# PTI1-like tyrosine-protein kinase 1 (PTI11) in Arabidopsis thaliana

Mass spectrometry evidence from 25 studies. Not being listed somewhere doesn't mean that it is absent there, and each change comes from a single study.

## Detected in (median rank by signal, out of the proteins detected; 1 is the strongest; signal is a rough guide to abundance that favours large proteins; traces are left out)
- root  rank 1700 of 4700 (4 studies, 1100 to 2700)
- shoot  rank 1900 of 4100 (4 studies, 910 to 2900)
- leaf epidermis  rank 2000 of 3700 (1 study)
- seedling  rank 2400 of 5200 (6 studies, 1400 to 4100)
- leaf epidermis (Arabidopsis thaliana with Fusarium graminearum)  rank 2400 of 3600 (1 study)
- seed  rank 3800 of 7800 (1 study)
- cell suspension culture  rank 3200 of 4800 (1 study)
- whole plant  rank 3400 of 4900 (3 studies, 2300 to 5500)

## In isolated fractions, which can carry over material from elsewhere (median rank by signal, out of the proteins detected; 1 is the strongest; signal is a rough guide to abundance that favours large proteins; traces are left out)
- cultured cells, clathrin-coated vesicles  rank 180 of 3400 (1 study)
- root, plasma membrane  rank 570 of 4800 (1 study)

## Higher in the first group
- lincomycin vs untreated, in Col-0, in 6-day-old Arabidopsis thaliana Col-0 seedlings: 1.7x (n=3)

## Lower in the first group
- carbon starvation vs control with carbon, in atg7 knockout, in Arabidopsis thaliana plants: 2x (n=4)

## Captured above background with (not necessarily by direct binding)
- YFP-PAD4 pull-down vs YFP alone, in GFP-trap pull-downs from rosette leaves of Arabidopsis thaliana 6 h after Pf0-1 avrRps4 infiltration: 4.5x (n=4)
- SAG101-YFP pull-down vs YFP alone, in GFP-trap pull-downs from rosette leaves of Arabidopsis thaliana 6 h after Pf0-1 avrRps4 infiltration: 2.4x (n=4)
- CASP1-TurboID vs cytosolic TurboID, in streptavidin pull-downs from roots of Arabidopsis thaliana seedlings fed biotin: 13x (n=3)
- TurboID-YFP-LTI6b pull-down vs untagged rhm1-1 background, in streptavidin pull-downs from biotin-treated rhm1-1 mutant seedlings expressing TurboID-YFP-LTI6b vs streptavidin pull-downs from biotin-treated rhm1-1 mutant seedlings without TurboID construct: 18x (n=3)
- TurboID-ROP6 pull-down vs TurboID-YFP alone, both mock-treated, in streptavidin pull-downs from 7-day-old Arabidopsis thaliana seedlings expressing TurboID-Venus-ROP6 vs streptavidin pull-downs from 7-day-old Arabidopsis thaliana seedlings expressing TurboID-YFP: 14x (n=3)
- TurboID-ROP6 pull-down vs TurboID-YFP alone, both IAA-treated, in streptavidin pull-downs from 7-day-old Arabidopsis thaliana seedlings expressing TurboID-Venus-ROP6 vs streptavidin pull-downs from 7-day-old Arabidopsis thaliana seedlings expressing TurboID-YFP: 10x (n=3)
- NRL5-miniTurbo pull-down vs promoter-only YFP-miniTurbo, both on control plates, in miniTurbo proximity-labelling pull-downs from Arabidopsis thaliana seedlings: 4.7x (n=6)
- NRL5-miniTurbo pull-down vs promoter-only YFP-miniTurbo, both under low water potential, in miniTurbo proximity-labelling pull-downs from Arabidopsis thaliana seedlings: 3.7x (n=4)
- NRL5 P335L-miniTurbo pull-down vs promoter-only YFP-miniTurbo, both on control plates, in miniTurbo proximity-labelling pull-downs from Arabidopsis thaliana seedlings: 3.1x (n=6)

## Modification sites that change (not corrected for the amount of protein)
- K35 ubiquitination (K-ε-GG) (Q8H1G6): dexamethasone (10 µM, 6 h, VND7 induction) vs mock, in VND7-VP16-GR line, in 10-day-old Arabidopsis thaliana seedlings: 1.8x higher (n=4)